Mus musculus Areg, Amphiregulin

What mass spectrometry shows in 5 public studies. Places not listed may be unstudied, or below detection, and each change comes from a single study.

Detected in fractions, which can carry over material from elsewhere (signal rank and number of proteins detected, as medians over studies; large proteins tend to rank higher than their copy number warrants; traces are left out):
- 8661 pancreatic cancer cells, culture medium [rank 370 of 2600 (1 study)]

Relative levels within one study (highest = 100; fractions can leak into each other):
- fractions of 4T1 cells: small extracellular vesicles 100, blebbisomes 5, 2800 g pellet 1, large extracellular vesicles 1

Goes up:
- EpCAM+ colonic epithelial cells sorted from distal colon of C57BL/6 mice | wild-type C. rodentium-attached cells (6 dpi) vs uninfected | 2.3× (n=3)
- EpCAM+ colonic epithelial cells sorted from distal colon of C57BL/6 mice | CRM12 C. rodentium-attached cells (6 dpi) vs uninfected | 1.7× (n=3)
- EpCAM+ colonic epithelial cells sorted from distal colon of C57BL/6 mice | C. rodentium-attached vs non-attached cells, wild-type infection at 6 dpi | 1.9× (n=3)
- intestinal epithelial cells isolated from the colon of mice | wild-type Citrobacter rodentium infection vs uninfected | 1.5× (n=2)

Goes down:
- secreted proteins in concentrated culture supernatant of mouse 9091 pancreatic cancer cells | trametinib plus nintedanib (3 days) vs untreated | quantified only in 9091 control (n=3)
- secreted proteins in concentrated culture supernatant of mouse 9091 pancreatic cancer cells | trametinib plus nintedanib (7 days) vs untreated | quantified only in 9091 control (n=3)
- primary hepatocytes isolated from mouse liver, cultured | Lrrc58 siRNA B vs scramble siRNA | 1.3× (n=5)